Cox11 Cytochrome c oxidase assembly protein COX11, mitochondrial in Mus musculus

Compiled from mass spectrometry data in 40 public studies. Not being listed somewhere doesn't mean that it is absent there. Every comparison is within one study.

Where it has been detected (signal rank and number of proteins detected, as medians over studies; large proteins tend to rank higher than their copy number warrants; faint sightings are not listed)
* intestinal epithelial cells: no. 2400 of 7300 (1 study)
* brown adipose tissue: no. 2700 of 6100 (3 studies, 2600 to 4700)
* hepatoma cells: no. 3500 of 8600 (1 study)
* embryonic stem cells: no. 3000 of 6000 (4 studies, 1700 to 4200)
* heart: no. 2800 of 4800 (7 studies, 1000 to 3600)
* Hepa 1-6 cells: no. 3800 of 7800 (1 study)
* right ventricle: no. 3200 of 4900 (1 study)
* kidney: no. 3600 of 5800 (4 studies, 3300 to 5000)
* cardiomyocytes: no. 3600 of 5800 (2 studies, 3600 to 3700)
* kidney tubules: no. 3800 of 6100 (2 studies, 3600 to 4100)
* CD8+ T cells: no. 4400 of 7900 (1 study)
* hepatocytes: no. 4500 of 7700 (2 studies, 3900 to 5100)
* hippocampal neurons: no. 4700 of 8000 (1 study)
* liver: no. 4700 of 7900 (7 studies, 1800 to 5500)
* stomach: no. 5000 of 7700 (1 study)
* BV-2 cells: no. 5600 of 8100 (1 study)
* primary neurons: no. 6200 of 9200 (1 study)

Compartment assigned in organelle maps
* mitochondrion: E14TG2a cells

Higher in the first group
* CD19+ B cells sorted from lymph nodes of adult C57BL/6 mice; LPS and IL-4 (24 h) vs naive: quantified only in LPS + IL-4 (n=3)
* B cells purified from lymph nodes of adult C57BL/6 mice; anti-CD40 (40 h) vs naive: quantified only in CD40 (n=3)
* B cells purified from lymph nodes of adult C57BL/6 mice; anti-IgM (40 h) vs naive: quantified only in IgM (n=3)
* B cells purified from lymph nodes of adult C57BL/6 mice; anti-IgM + anti-CD40 (40 h) vs naive: quantified only in IgM + CD40 (n=3)
* B cells purified from lymph nodes of adult C57BL/6 mice; anti-IgM + anti-CD40 + IL-4 (40 h) vs naive: quantified only in IgM + CD40 + IL-4 (n=3)
* B cells purified from lymph nodes of adult C57BL/6 mice; anti-IgM + IL-4 (40 h) vs naive: quantified only in IgM + IL-4 (n=3)
* primary CD4+ T cells from mice transduced with an empty vector; CD3/CD28 activation for 48 h vs non-stimulated, empty vector: 1.7x (n=4)
* CD8+ T cells from wild-type mice; CD3/CD28 stimulation for 48 h vs not stimulated, Foxk1 knockout: 1.7x (n=4)
* mouse embryonic fibroblasts and early iPSC colonies during reprogramming with Yamanaka factors; CYLD-deficient vs wild-type, day 4 of reprogramming: 1.5x (n=3)
* mouse embryonic fibroblasts and early iPSC colonies during reprogramming with Yamanaka factors; day 3 vs day 0 of reprogramming, CYLD-deficient: 1.7x (n=3)
* kidney of C57BL/6J mice; 4 weeks vs 1 week of age: 1.9x (n=10)
* mitochondria isolated from liver of adult C3H/HeJ mice; DEN-induced tumor vs saline-treated liver: 1.6x (n=8)
* subcutaneous white adipose tissue of male C57BL/6J mice; cold (5 °C) vs thermoneutral (30 °C), 3 weeks: 1.9x (n=5)

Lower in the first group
* spleen of C57BL/6J mice; 4 weeks vs 1 week of age: 1.6x (n=10)
* spleen of C57BL/6J mice; 8 weeks vs 4 weeks of age: 1.9x (n=10)